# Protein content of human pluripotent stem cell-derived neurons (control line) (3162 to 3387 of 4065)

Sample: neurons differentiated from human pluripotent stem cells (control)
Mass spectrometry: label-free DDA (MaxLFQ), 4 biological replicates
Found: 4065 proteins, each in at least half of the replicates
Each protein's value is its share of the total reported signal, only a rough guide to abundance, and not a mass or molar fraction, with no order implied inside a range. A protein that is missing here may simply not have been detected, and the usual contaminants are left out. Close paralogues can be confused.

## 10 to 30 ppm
ABHD11
ADGRL3
AIF1L
APOO
APPL2
ARL2BP
ATAD2B
ATF2
ATG4B
BABAM1
BMS1
BPNT2
BRAF
CACNA2D2
CCDC22
CCDC9
CCNT1
CCZ1/CCZ1B
CDC40
CELSR3
CHD8
CLCC1
COA7
CTDP1
CUTC
DDHD2
DENR
DGLUCY
DHX38
DNAJC17
DOHH
DPM3
EBF1
EBNA1BP2
EI24
EMC7
EXOSC3
EXOSC5
EXOSC9
FAF1
FAM177A1
FAM241B
FBXO22
GABPA
GALT
GBE1
GNL2
GPN1
HAX1
HEXA
HEXB
HEXIM1
HK2
HMGXB4
IDH3G
IGSF8
INPPL1
INTS1
JAGN1
KAT7
KCMF1
LACTB2
LEMD3
LHPP
LIG1
LIMCH1
LINGO1
LRCH3
LYRM7
LZTS1
MAGI3
MCCC1
MECR
MINPP1
MMP15
MMTAG2
MPHOSPH10
MRPL16
MRPL24
MRPL4
MRPL43
MRPL45
MRPL58
MRPS18A
MRPS23
MSH3
MSRA
MTHFR
MTMR6
MTR
MYDGF
MYO5C
MYO9B
NAA35
NEK7
NFIA
NIPSNAP3A
NOL4L
NOL9
NOTCH1
NPM3
NRAS
NRXN2
NUDT16
NUMBL
ODR4
PAAF1
PAM16
PBX2
PDCD10
PDE12
PDE7A
PHF20L1
PITPNC1
PJA2
PLS3
POFUT2
POLR1C
POLR2E
PRAF2
PRPS2
PUM3
PYCR3
RALB
RAP2C
RBM27
RBM5
RCOR3/RCOR1
REEP3
RICTOR
RNF181
RNF20
RPS6KA1
RRAS2
RRP9
RTN4R
SAP30BP
SCFD2
SDC3
SEC11C
SELENBP1
SH3BGRL2
SIN3B
SMIM13
SNX5
SP3
STAM2
STARD3NL
STK38
SUGP1
TAF7
TARBP2
TARS2
TATDN1
TELO2
TFAP2B
TIGAR
TLE1/TLE4
TMED1
TMX3
TP53RK
TRNT1
TSPAN6
TSR1
TSSC4
TTC5
UBE2Q1
UBXN6
UPF2
USP15
VPS51
WAC
WAPL
WASF3
WASHC4
WDR7
XPR1
YIF1B
ZC3H7A
ZEB2
ZFP36L1
ZNF219
ZNF423

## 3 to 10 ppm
AGTPBP1
ARFIP2
ASAP1
ATG7
BACH2
BORCS7
C9orf78
CACHD1
CASP6
CCNY/CCNYL1
CFAP20
CNOT7
COMMD5
EMC2
GCLC
GPC4
HDDC2
HDHD3
HECTD1
HERC1
LRRC20
MRPL20
MRPL30
MRPS12
MRPS17
NAT14
NDUFB7
NOS1AP
OGFOD1
PCYT1A/PCYT1B
PEF1
PIPSL
POLR1D
POLR2D
PPCS
PPP6R1
PRRC2B
PUM2
RSU1
SHOC2
SQSTM1
SRP19
ST7